== Mus musculus Ralgapa2 (Ral GTPase-activating protein subunit alpha-2) ==

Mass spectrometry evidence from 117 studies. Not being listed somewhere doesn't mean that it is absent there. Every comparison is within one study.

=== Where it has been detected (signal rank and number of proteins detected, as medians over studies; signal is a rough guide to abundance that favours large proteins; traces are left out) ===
lymph node fibroblastic reticular cells [no. 310 of 2800 (1 study)]
cytotoxic T cells [no. 630 of 6800 (2 studies, 550 to 700)]
liver sinusoidal endothelial cells [no. 910 of 6500 (1 study)]
liver endothelial cells [no. 940 of 4100 (1 study)]
IMG microglial cells [no. 1500 of 8100 (1 study)]
colon epithelial cells [no. 1700 of 7300 (2 studies, 1000 to 2400)]
spermatocytes [no. 1900 of 7000 (1 study)]
intestinal crypts [no. 1500 of 4100 (1 study)]
round spermatids [no. 2100 of 7000 (1 study)]
cortical GFP-negative cells [no. 1400 of 3200 (1 study)]
MIN6 cells [no. 2400 of 8300 (1 study)]
femur [no. 2100 of 6200 (1 study)]
type II pneumocytes [no. 1100 of 1600 (1 study)]
gastric epithelial cells [no. 1800 of 4400 (1 study)]
pelvis [no. 2200 of 6100 (1 study)]
blood progenitor cells [no. 2600 of 8300 (1 study)]
Paneth cells (Mus musculus with Salmonella enterica) [no. 2000 of 4600 (1 study)]
forearm bone [no. 2400 of 6400 (1 study)]
proximal colon [no. 2400 of 5900 (1 study)]
Paneth cells [no. 2100 of 4600 (1 study)]
spermatogonia [no. 2700 of 7300 (1 study)]
bone marrow-derived macrophages [no. 3000 of 7800 (3 studies, 2000 to 3100)]
AML12 cells [no. 2600 of 5800 (2 studies, 2000 to 3300)]
hepatocytes [no. 3100 of 7700 (2 studies, 2400 to 3800)]
thoracic aorta [no. 3200 of 7900 (1 study)]
hepatoma cells [no. 3300 of 8600 (1 study)]
distal colon [no. 2800 of 6000 (1 study)]
ileum [no. 2900 of 6100 (1 study)]
KPK cells [no. 2300 of 3700 (1 study)]
colon epithelium (Mus musculus with Citrobacter rodentium) [no. 3000 of 6300 (1 study)]
KP-1 cells [no. 2200 of 3600 (1 study)]
cerebral cortex [no. 3400 of 7900 (2 studies, 1100 to 5700)]
glomeruli [no. 3800 of 9700 (1 study)]
heart left ventricle [no. 2800 of 5000 (1 study)]
testis [no. 3500 of 7800 (4 studies, 2400 to 5600)]
Hepa 1-6 cells [no. 3600 of 7800 (1 study)]
alveolar type 2 cells [no. 2500 of 3700 (1 study)]
brown adipose tissue [no. 3000 of 5300 (6 studies, 2100 to 4200)]
γδT17 cells [no. 3300 of 6100 (1 study)]
Th2 cells [no. 3600 of 7200 (2 studies, 3400 to 3800)]
liver [no. 3700 of 7100 (15 studies, middle half 3400 to 4400)]
intestinal epithelial cells [no. 3800 of 7300 (1 study)]
iKras PDAC cells [no. 3200 of 5100 (1 study)]
epididymal white adipose tissue [no. 3700 of 6700 (2 studies)]
podocytes [no. 3900 of 7400 (1 study)]
subcutaneous adipose tissue [no. 4300 of 8700 (1 study)]
CD8+ T cells [no. 3700 of 6500 (1 study)]
mini-oocytes [no. 3600 of 6000 (1 study)]
Th17 cells [no. 3600 of 6000 (1 study)]
adipose tissue [no. 3800 of 6500 (1 study)]
visceral adipose tissue [no. 4500 of 8700 (1 study)]
lung [no. 4200 of 7400 (6 studies, 3500 to 5100)]
gonadal white adipocytes [no. 4300 of 7600 (1 study)]
N9 microglia [no. 3900 of 6300 (1 study)]
bEnd.3 cells [no. 3700 of 5600 (1 study)]
stomach [no. 4300 of 7400 (2 studies, 4200 to 4300)]
pancreas [no. 4400 of 7900 (1 study)]
T cells [no. 4300 of 7400 (1 study)]
BV-2 cells [no. 4400 of 7100 (2 studies, 4000 to 4700)]
cerebellum [no. 4000 of 6000 (1 study)]
cortical neurons [no. 4600 of 7700 (2 studies, 4200 to 5000)]
kidney [no. 4400 of 7000 (6 studies, 2900 to 5500)]
striatum [no. 5000 of 8800 (1 study)]
cortex [no. 4300 of 6700 (1 study)]
retina [no. 4600 of 7300 (1 study)]
pancreatic islets [no. 5000 of 8500 (2 studies, 4900 to 5100)]
peritoneal macrophages [no. 4500 of 6800 (1 study)]
kidney tubules [no. 4500 of 6600 (1 study)]
primary neurons [no. 5800 of 9200 (1 study)]
intestine [no. 5500 of 8000 (1 study)]
colon [no. 5800 of 8800 (3 studies, 4700 to 6900)]
brain [no. 6200 of 9400 (3 studies, 1400 to 6800)]

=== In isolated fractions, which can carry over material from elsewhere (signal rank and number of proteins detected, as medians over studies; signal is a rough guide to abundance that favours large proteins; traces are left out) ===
bone marrow, cytoplasm [no. 1300 of 7300 (1 study)]

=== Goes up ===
LPS and IL-4 (24 h) vs naive [CD19+ B cells sorted from lymph nodes of adult C57BL/6 mice]: 5.6x (n=3)
TLR9 ligand added vs none, in wild-type B cells stimulated with anti-IgM and anti-CD40 [splenic CD23+ B cells from mice, purified and stimulated in vitro]: 1.4x (n=4)
anti-CD40 (40 h) vs naive [B cells purified from lymph nodes of adult C57BL/6 mice]: quantified only in CD40 (n=3)
anti-CD40 + IL-4 (40 h) vs naive [B cells purified from lymph nodes of adult C57BL/6 mice]: quantified only in CD40 + IL-4 (n=3)
anti-IgM + anti-CD40 + IL-4 (40 h) vs naive [B cells purified from lymph nodes of adult C57BL/6 mice]: quantified only in IgM + CD40 + IL-4 (n=3)
anti-IgM + IL-4 (40 h) vs naive [B cells purified from lymph nodes of adult C57BL/6 mice]: quantified only in IgM + IL-4 (n=3)
Compound 27 Elovl1 inhibitor (7 days) vs vehicle [membrane fraction of bone marrow cells from INR leukemic mice co-cultured with bone marrow endothelial cells]: 1.7x (n=3)
CD3/CD28 activation for 24 h vs non-stimulated, empty vector [primary CD4+ T cells from mice transduced with an empty vector]: 1.6x (n=4)
CD3/CD28 activation for 48 h vs non-stimulated, empty vector [primary CD4+ T cells from mice transduced with an empty vector]: 1.6x (n=4)
wild-type Citrobacter rodentium infection vs uninfected [intestinal epithelial cells isolated from the colon of mice]: 1.7x (n=2)
4 weeks vs 1 week of age [kidney of C57BL/6J mice]: 1.5x (n=10)
4F mini-oocytes (day 21) vs in vivo fully grown oocytes [oocyte-like cells (mini-oocytes) induced in culture from mouse embryonic stem cells vs fully grown oocytes collected from ovaries of mice]: 1.6x (n=3)
postnatal day 5 vs day 2 [oocytes isolated from mouse ovaries]: 2.2x (n=6)
zygotene vs leptotene spermatocytes [sorted male germ cells from mouse testis]: 2.3x (n=3)
NHWD870 (4 mg/kg, 3 weeks) vs untreated [testis of six-week-old male C57 mice]: 1.5x (n=3)

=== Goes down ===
high-fat diet vs normal chow diet [interscapular brown adipose tissue of mice]: 1.6x (n=4)
wild-type C. rodentium-attached cells (6 dpi) vs uninfected [EpCAM+ colonic epithelial cells sorted from distal colon of C57BL/6 mice]: 1.5x (n=3)
CRM12 C. rodentium-attached cells (6 dpi) vs uninfected [EpCAM+ colonic epithelial cells sorted from distal colon of C57BL/6 mice]: 1.7x (n=3)
C. rodentium-attached vs non-attached cells, CRM12 infection at 6 dpi [EpCAM+ colonic epithelial cells sorted from distal colon of C57BL/6 mice]: 1.4x (n=3)
heterozygous Chchd10 mutant knock-in vs wild type [heart tissue of mice]: 1.5x (n=4)
Slc6a6 (TauT) knockout vs wild type [Lin-negative leukemia stem cells sorted from spleens of leukemic mice]: 1.6x (n=5)
Psmb7 knockout vs ROSA control knockout, both stimulated with LPS [RAW264.7-Dox-Cas9 mouse macrophage cells with Cas9 induced by doxycycline]: 1.5x (n=3)
fluvastatin pre-treatment vs none, both LPS + IL-4 in normal medium [splenic B cells from adult C57BL/6J mice]: 3.1x (n=4)

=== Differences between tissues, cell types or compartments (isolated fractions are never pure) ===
kidney vs brain [Mus musculus]: 1.4x higher (n=2)
kidney vs liver, ZT10 [Mus musculus nuclear extract]: 2.2x higher (n=3)
liver vs brain [Mus musculus]: 1.4x higher (n=2)
lung vs liver, ZT7 [Mus musculus nuclear extract]: 1.6x higher (n=3)
TIS vs parental cell lysate [Mus musculus T-cell blasts]: 4.7x higher (n=3)

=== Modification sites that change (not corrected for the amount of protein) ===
S362 phosphorylation (A3KGS3): dexamethasone vs untreated, both unstimulated [mouse 3T3-L1 adipocytes differentiated in culture]: 2x lower (n=4)
S368 phosphorylation (A3KGS3): dexamethasone vs untreated, both insulin-stimulated [mouse 3T3-L1 adipocytes differentiated in culture]: 2.4x lower (n=4)
S373 phosphorylation (A3KGS3): HBSS starvation (1 h) vs fed DMEM, in ULK1-re-expressing cells [ULK1/ULK2 double knockout mouse embryonic fibroblasts]: 1.5x higher (n=5)
S376 phosphorylation (A3KGS3): dexamethasone vs untreated, both unstimulated [mouse 3T3-L1 adipocytes differentiated in culture]: 2.4x lower (n=4)
S465 phosphorylation (A3KGS3): dexamethasone vs untreated, both insulin-stimulated [mouse 3T3-L1 adipocytes differentiated in culture]: 6.3x lower (n=4)
S480 phosphorylation (A3KGS3): HBSS starvation (1 h) vs fed DMEM, in ULK1-re-expressing cells [ULK1/ULK2 double knockout mouse embryonic fibroblasts]: 1.5x higher (n=5)
S486 phosphorylation (A3KGS3): insulin (100 nM, 10 min) vs no insulin, in control cells [mouse 3T3-L1 adipocytes differentiated in culture]: 3.6x higher (n=6)
S486 phosphorylation (A3KGS3): Fgfr2 lacking exon 18 overexpression vs GFP [mouse NMuMG mammary epithelial cells stably expressing the indicated construct]: 1.7x higher (n=4)
S696 phosphorylation (A3KGS3): insulin stimulation vs no insulin, both untreated [3T3-L1 adipocytes differentiated in culture from fibroblasts]: 2.4x higher (n=4)
S765 phosphorylation (A3KGS3): chronic insulin vs untreated, both insulin-stimulated [mouse 3T3-L1 adipocytes differentiated in culture]: 2.3x lower (n=4)
S765 phosphorylation (A3KGS3): dexamethasone vs untreated, both insulin-stimulated [mouse 3T3-L1 adipocytes differentiated in culture]: 1.6x lower (n=4)
S765 phosphorylation (A3KGS3): TNF vs untreated, both insulin-stimulated [mouse 3T3-L1 adipocytes differentiated in culture]: 1.7x lower (n=4)
S765 phosphorylation (A3KGS3): dexamethasone vs untreated, both unstimulated [mouse 3T3-L1 adipocytes differentiated in culture]: 1.6x lower (n=4)
S765 phosphorylation (A3KGS3): TNF vs untreated, both unstimulated [mouse 3T3-L1 adipocytes differentiated in culture]: 1.9x lower (n=4)
S765 phosphorylation (A3KGS3): Ybx1 shRNA knockdown vs non-targeting shRNA [mouse Ba/F3 pro-B cells expressing JAK2 V617F]: 1.7x lower (n=4)
S765 phosphorylation (A3KGS3): high KCl (56 mM, 5 min) vs low KCl (5.6 mM, 5 min) [cultured hippocampal neurons from mouse embryos (DIV21)]: 1.4x lower (n=4)
S818 phosphorylation (A3KGS3): chronic insulin vs untreated, both insulin-stimulated [mouse 3T3-L1 adipocytes differentiated in culture]: 3x lower (n=4)
S818 phosphorylation (A3KGS3): Fgfr2 lacking exon 18 overexpression vs GFP [mouse NMuMG mammary epithelial cells stably expressing the indicated construct]: quantified only in GFP control (n=4)
S819 phosphorylation (A3KGS3): chronic insulin vs untreated, both insulin-stimulated [mouse 3T3-L1 adipocytes differentiated in culture]: 2x lower (n=4)
S820 phosphorylation (A3KGS3): chronic insulin vs untreated, both insulin-stimulated [mouse 3T3-L1 adipocytes differentiated in culture]: 2x lower (n=4)
S820 phosphorylation (A3KGS3): HBSS starvation (1 h) vs fed DMEM, in ULK1-re-expressing cells [ULK1/ULK2 double knockout mouse embryonic fibroblasts]: 1.8x higher (n=5)
S982 phosphorylation (A3KGS3): chronic insulin vs untreated, both insulin-stimulated [mouse 3T3-L1 adipocytes differentiated in culture]: 3x lower (n=4)
S982 phosphorylation (A3KGS3): dexamethasone vs untreated, both insulin-stimulated [mouse 3T3-L1 adipocytes differentiated in culture]: 2.4x lower (n=4)
S982 phosphorylation (A3KGS3): TNF vs untreated, both insulin-stimulated [mouse 3T3-L1 adipocytes differentiated in culture]: 2.1x lower (n=4)
S982 phosphorylation (A3KGS3): dexamethasone vs untreated, both unstimulated [mouse 3T3-L1 adipocytes differentiated in culture]: 4.3x lower (n=4)
S982 phosphorylation (A3KGS3): TNF vs untreated, both unstimulated [mouse 3T3-L1 adipocytes differentiated in culture]: 3.1x lower (n=4)
Y485 phosphotyrosine (A3KGS3): Fgfr2 lacking exon 18 vs full-length Fgfr2 [mouse NMuMG mammary epithelial cells stably expressing the indicated construct]: 2.1x higher (n=3)